# Homo sapiens ZNF703 Zinc finger protein 703

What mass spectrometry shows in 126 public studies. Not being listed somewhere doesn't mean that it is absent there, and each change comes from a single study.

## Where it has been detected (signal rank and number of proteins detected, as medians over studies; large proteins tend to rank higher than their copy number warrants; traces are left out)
• mammary xenograft tumor (Homo sapiens with Mus musculus)	#2000 of 8100 (1 study)
• K029A cells	#1900 of 6600 (1 study)
• colon organoids	#2300 of 7500 (1 study)
• melanoma cells	#2400 of 7400 (1 study)
• HEK293 Flp-In cells	#2600 of 8400 (1 study)
• Flp-In 293 cells	#2500 of 7700 (1 study)
• colorectal cancer organoids	#2500 of 6300 (2 studies, 2500 to 2600)
• skeletal muscle	#2300 of 5100 (1 study)
• HEK293T cells	#2500 of 5800 (23 studies, middle half 1800 to 3800)
• Ewing sarcoma cells	#2800 of 7300 (1 study)
• HEK293 cells	#3000 of 7100 (21 studies, middle half 2600 to 4700)
• A549-ACE2 cells	#2900 of 5100 (1 study)
• breast tumor	#2900 of 4600 (1 study)
• transplanted colon organoids	#3500 of 6700 (1 study)
• Ewing sarcoma xenograft tumors (Homo sapiens with Mus musculus)	#3400 of 5600 (1 study)
• A549-ACE2 cells (Homo sapiens with Severe acute respiratory syndrome coronavirus 2)	#3400 of 5200 (1 study)
• SW620 cells	#4000 of 6800 (3 studies, 3300 to 5300)
• LX-2 cells	#4200 of 7300 (2 studies, 3600 to 4800)
• GP2d cells	#4000 of 6200 (1 study)
• T-REx-293 cells	#4800 of 8900 (1 study)
• HPAC cells	#4100 of 6100 (1 study)
• MCF7 cells	#4700 of 7500 (2 studies, 4400 to 4900)
• SH-SY5Y cells	#5100 of 8400 (2 studies, 4300 to 5900)
• QBI-293 cells	#4600 of 7000 (1 study)
• 293T cells (Homo sapiens with Severe acute respiratory syndrome coronavirus 2)	#4900 of 7600 (1 study)
• jejunal enteroids	#4600 of 6700 (1 study)
• LM2 cells	#4900 of 7400 (1 study)
• 293T cells	#4900 of 7600 (1 study)
• prostate cancer cells	#5600 of 9600 (1 study)
• SW480 cells	#5300 of 8500 (3 studies, 4400 to 6200)
• HFFF-TERT fibroblasts (Homo sapiens with Human betaherpesvirus 5)	#5200 of 7800 (1 study)
• HCT116 cells	#6200 of 11000 (1 study)
• HT-29 cells	#5700 of 9100 (3 studies, 3200 to 6100)
• IMR-90 cells	#5400 of 8100 (1 study)
• Caco-2 cells	#5100 of 7400 (1 study)
• SW1463 cells	#5900 of 8600 (1 study)
• LS180 cells	#6600 of 11000 (1 study)
• colorectal tumor	#6400 of 10000 (1 study)

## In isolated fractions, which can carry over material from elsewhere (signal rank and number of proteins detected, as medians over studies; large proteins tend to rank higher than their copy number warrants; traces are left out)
• T128 cells, cell surface	#480 of 2800 (1 study)

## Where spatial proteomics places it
• nucleus	NCI-H1975 cells
• nucleosol	MCF7 cells
• cytosol	HEK293 cells

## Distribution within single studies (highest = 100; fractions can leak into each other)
• bone cancer cell lines 100, stomach cancer cell lines 41, large intestine cancer cell lines 41, skin cancer cell lines 18, down to autonomic ganglia cancer cell lines 5
• MCF7 cells 100, LCC2 cells 90, HCC70 cells 21, HCC1954 cells 19, down to HCC1187 cells 12
• MCF7 cells 100, HCC1419 cells 90, T47D cells 37, HCC1143 cells 34, down to SUM149PT cells 15
• SUM185PE cells 100, MDA-MB-453 cells 66, HCC1599 cells 58, MDA-MB-468 cells 45, down to HCC2157 cells 15
• HT-29 cells 100, RKO cells 29, induced pluripotent stem cells 5
• RCH-ACV cells 100, COG-LL-355h cells 84, NALM-16 cells 67, REH cells 60, down to BE-13 cells 8
• HEK293T cells 100, RPE1 cells 19, U2OS cells 13, HCT116 cells 5

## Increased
• TGS1 knockdown vs control shRNA — human acute myeloid leukaemia cells — quantified only in TGS1 knockdown (n=3)
• SARS-CoV-2 infection (24 h) vs mock — human Calu-3 cells — 1.5x (n=3)
• embryoid body differentiation vs undifferentiated stem cells — embryoid bodies differentiated from human H9 embryonic stem cells vs human H9 embryonic stem cells — 1.9x (n=3)
• embryoid body differentiation vs undifferentiated stem cells — embryoid bodies differentiated from human HS980 embryonic stem cells vs human HS980 embryonic stem cells — 2.5x (n=3)
• chronic heat stress 39 °C for 4 days vs 37 °C, wild type — human HEK293T cells — 1.8x (n=3)
• chronic heat stress 39 °C for 4 days vs 37 °C, Hsp90β knockout — human HEK293T cells — 1.5x (n=3)
• acetaminophen plus interleukin-6 vs interleukin-6 alone — human HepG2 hepatoma cells — 2.5x (n=3)
• acetaminophen vs DMSO vehicle — human HepG2 hepatoma cells — 2.4x (n=3)
• MG132 (from 2 h after infection) vs no MG132, in vaccinia virus infection at 12 h — human HFFF-TERT fibroblasts — 4.1x (n=3)
• 8 uM Bortezomib (4 h) vs untreated, proliferative cells — human IMR90 lung fibroblasts — 1.8x (n=4)
• 8 uM Bortezomib (4 h) vs untreated, senescent cells — human IMR90 lung fibroblasts — 2x (n=4)
• pitavastatin plus GGPP vs pitavastatin alone, in BRAF-inhibitor resistant cells — human K029A melanoma cells — 1.4x (n=3)
• A-83-01 vs no inhibitor, both with TGFb — human LX2 hepatic stellate cells — 1.7x (n=3)
• day 120 vs day 40 in hSYN1::dTomato+ neurons — hSYN1::dTomato-positive cells FACS-sorted from telencephalic organoids grown from human H9 dual reporter stem cells — 2x (n=3)
• day 3 vs day 0 of neuronal induction, 2D culture — human ReNcell neural stem cells differentiated into neurons — 2.1x (n=2)
• day 8 vs day 0 of neuronal induction, 2D culture — human ReNcell neural stem cells differentiated into neurons — 2.1x (n=2)
• day 8 vs day 0 of neuronal induction, 3D culture — human ReNcell neural stem cells differentiated into neurons — 1.8x (n=2)
• CTCF degradation by IAA (24 h) vs untreated — human SEM B-cell acute lymphoblastic leukemia cells carrying an auxin-inducible degron on CTCF — 1.6x (n=3)
• CTCF degradation by IAA (48 h) vs untreated — human SEM B-cell acute lymphoblastic leukemia cells carrying an auxin-inducible degron on CTCF — 1.9x (n=3)
• 2% DMSO vs N2B27 medium without DMSO — human naive pluripotent stem cells differentiated in 2D culture toward trophectoderm — 1.8x

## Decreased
• SARS-CoV-2 infection (24 h) vs mock — human A549-ACE2 cells — 4.5x (n=4)
• differentiated cells vs stem cells — differentiated epithelial cells of human colon organoids grown in vitro vs stem cells of human colon organoids grown in vitro — 1.5x (n=3)
• interferon gamma (600 ng/ml, 48 h) vs DMSO vehicle control — colorectal cancer patient-derived organoid cells expanded in culture — 1.7x (n=3)
• Sendai virus (8 h) vs uninfected — human fibroblast cells — 1.5x (n=2)
• BI03058451 (1 µM, 24 h) vs DMSO — human HEK293 cells — 2.6x (n=3)
• cycloheximide (100 µg/ml, 24 h) vs DMSO — human HEK293 cells — 2.3x (n=3)
• CC-885 (1 µM, 24 h) vs DMSO — human HEK293 cells — 2.4x (n=3)
• hypoxia (1% O2, 1 week) vs normoxia (21% O2) — human HEK293 wild-type cells — 3.5x (n=3)
• diclofenac vs DMSO vehicle — human HepG2 hepatoma cells — 2.1x (n=3)
• vaccinia virus 6 h vs 18 h mock — human HFFF-TERT fibroblasts — 1.5x (n=3)
• vaccinia virus 12 h vs 18 h mock — human HFFF-TERT fibroblasts — 2.9x (n=3)
• vaccinia virus 18 h vs 18 h mock — human HFFF-TERT fibroblasts — 3.8x (n=3)
• RSL3 vs vehicle (DMSO) — human HT-1080 fibrosarcoma cells — 1.5x (n=3)
• 10 h (G2) vs 0 h after release from palbociclib arrest — human hTERT-RPE-1 cells synchronised with palbociclib — 1.3x (n=2)
• MERS-CoV infection (24 h) vs mock — human Huh7 hepatoma cells — 1.4x (n=3)
• chronic BRAF-inhibitor resistant vs parental, both DMSO-treated — human K029A melanoma cells — 18x (n=3)
• triciribine (24 h) vs DMSO (24 h) — human KASUMI-10 acute lymphoblastic leukemia cells — 1.3x (n=4)
• differentiation day 3 (72 h) vs proliferating myoblasts (day -1) — immortalized human KM155C25 skeletal muscle satellite cells — 1.3x (n=3)
• differentiation day 4 (96 h) vs proliferating myoblasts (day -1) — immortalized human KM155C25 skeletal muscle satellite cells — 1.6x (n=3)
• ovariectomy with vehicle vs intact mice with vehicle — MM134 human lobular carcinoma cell xenograft tumours grown intraductally in mouse mammary glands — 2x (n=5)
• co-culture with MDA-MB-231 cells (24 h, Transwell) vs culture alone — human MCF7 breast cancer cells — 1.3x (n=3)
• long-term estrogen-deprived (LTED) vs parental, both serum-starved and unstimulated — human MCF7 breast cancer cells — 1.8x (n=3)
• long-term estrogen-deprived (LTED) cells in their own estrogen-free medium vs parental cells in normal medium — human MCF7 breast cancer cells — 3.1x (n=3)
• long-term estrogen deprivation vs parental regular medium — human MCF7 breast cancer cells — 2.2x (n=3)
• ALKAL2 with lorlatinib vs ALKAL2 alone, 24 h — human NB1 neuroblastoma cells — 2.4x (n=2)
• doxycycline-induced CDS2 knockout vs DMSO vehicle — human OMM2.5 uveal melanoma cells expressing Cas9 with a doxycycline-inducible CDS2 sgRNA — 1.9x (n=3)
• enlarged cells vs contact-inhibited cells, both in palbociclib for 6 days — human RPE1 cells arrested in G1 with palbociclib — 2.7x (n=3)

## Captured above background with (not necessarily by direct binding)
• BirA*-FOXB2 BioID vs BirA* alone — streptavidin pull-downs of proximity-labelled proteins from cultured human cells expressing BirA* — quantified only in FOXB2 BioID (n=3)
• BirA*-CAPAM pull-down vs BirA* alone — streptavidin BioID pull-downs from human HEK293 T-REx Flp-In cells — 2.2x (n=3)
• PSMA4-miniTurbo pull-down vs miniTurbo-only control pull-down, both untreated — streptavidin pull-downs of biotinylated proteins from human HEK293 (Flp-In T-REx) cells expressing PSMA4-miniTurbo vs streptavidin pull-downs of biotinylated proteins from human HEK293 (Flp-In T-REx) cells expressing miniTurbo alone — 2.2x (n=4)
• HA-miniTurboID-DPP9 S730A pull-down vs cells without bait, both with thapsigargin — streptavidin pull-downs of biotinylated proteins from human HEK293 DPP9 knockout Flp-In T-REx cells — quantified only in mTB-DPP9 S730A bait (n=2)
• GlcNAz labeling vs no GlcNAz — GlcNAz click-chemistry pull-downs from human HEK293T cells — 4.8x (n=3)
• BioID-Myc-EYA4 pull-down vs BioID-Myc alone — streptavidin pull-downs of biotinylated proteins from human HEK293T cells expressing BioID-Myc constructs — 5.6x (n=4)
• NRF2 E79Q miniTurbo pull-down vs NLS-miniTurbo control — streptavidin pull-downs of biotinylated proteins from human HEK293T cells expressing miniTurbo fusions — 2.3x (n=3)
• ZNF746 miniTurbo pull-down (DMSO) vs NLS-miniTurbo control — streptavidin pull-downs of biotinylated proteins from human HEK293T cells expressing miniTurbo fusions — 8.3x (n=3)
• Af1521 beads vs empty beads, with wild-type PARP14 expressed — Af1521 macrodomain pull-downs from human HEK293T cells expressing YFP-PARP14 vs empty control-bead pull-downs from human HEK293T cells expressing YFP-PARP14 — 2.4x (n=5, technical repeats)
• Af1521 beads vs empty beads, with macrodomain 1 mutant PARP14 expressed — Af1521 macrodomain pull-downs from human HEK293T cells expressing YFP-PARP14 vs empty control-bead pull-downs from human HEK293T cells expressing YFP-PARP14 — 2.1x (n=5, technical repeats)
• TTP zinc-finger mutant-APEX2 pull-down vs GFP-APEX2 control — streptavidin pull-downs of APEX2-labelled proteins from doxycycline-induced human HEK293T cells expressing APEX2 fusion constructs — 2.3x (n=3)
• TOMM22-FLAG pull-down vs empty vector pull-down, both after tBu-PhoX crosslinking — anti-FLAG pull-downs from mitochondria of human HEK293T cells — quantified only in TOMM22-FLAG crosslinked (n=5)
• IRF9-TurboID vs TurboID-GFP, both with IFN-α2 for 20 min — streptavidin pull-downs of biotinylated proteins from human MRC-5/hTERT lung fibroblasts expressing TurboID fusions — quantified only in IRF9 20 min (n=3)
• IRF9-TurboID vs TurboID-GFP, both with IFN-α2 for 120 min — streptavidin pull-downs of biotinylated proteins from human MRC-5/hTERT lung fibroblasts expressing TurboID fusions — quantified only in IRF9 120 min (n=3)
• myc-BirA*-TLE1 proximity labelling vs myc-BirA* alone — streptavidin pull-downs from human U2OS cells expressing myc-BirA* constructs — quantified only in TLE1 bait (n=2)
• myc-BirA*-TLE3 proximity labelling vs myc-BirA* alone — streptavidin pull-downs from human U2OS cells expressing myc-BirA* constructs — quantified only in TLE3 bait (n=2)

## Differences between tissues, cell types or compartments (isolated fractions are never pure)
• microsomes vs cell lysate — human HEK293T cells expressing cleavable epitope-tagged SEC61b — 1.5x lower (n=3)
• HT-29 cells vs iPSCs — Homo sapiens — 22x higher (n=3)

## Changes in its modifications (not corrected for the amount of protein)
• K141 acetylation (Q9H7S9): KANSL2 knockout vs wild type — human JJN3 multiple myeloma cells — 1.7x higher (n=4)
• S185 phosphorylation (Q9H7S9): DYRK1B-SFB overexpression (doxycycline, 36 h) vs DYRK1B control line — human RPE1 epithelial cells — 2.3x lower (n=2)
• S225 phosphorylation (Q9H7S9): 10% serum (10 min) vs untreated — human DLD-1 cells — 2.2x lower (n=4)
• S252 phosphorylation (Q9H7S9): hypoxia and glucose deprivation vs normoxia and glucose-replete — human 5637 bladder cancer cells — quantified only in 5637 normoxia (n=3)
• S252 phosphorylation (Q9H7S9): SARS-CoV-2 infection (24 h) vs mock — human A549-ACE2 cells — 2.2x lower (n=3)
• S252 phosphorylation (Q9H7S9): LB-100 (4 µM, 12 h) vs untreated — human SW-480 colorectal adenocarcinoma cells — 1.6x lower (n=4)
• S78 phosphorylation (Q9H7S9): 10% serum (10 min) vs untreated — human BT-474 cells — 3.6x higher (n=4)
• S78 phosphorylation (Q9H7S9): 10% serum (10 min) vs untreated — human cardiac myocytes (HCM) in culture — 12x higher (n=4)
• S78 phosphorylation (Q9H7S9): 10% serum (10 min) vs untreated — human DLD-1 cells — 3.8x higher (n=4)
• S78 phosphorylation (Q9H7S9): 10% serum (10 min) vs untreated — human HaCaT cells — 2.6x higher (n=4)
• T12 phosphorylation (Q9H7S9): DYRK1A(WT)-SFB overexpression vs parental — human RPE-1 retinal pigment epithelial cells — 3.3x lower (n=4)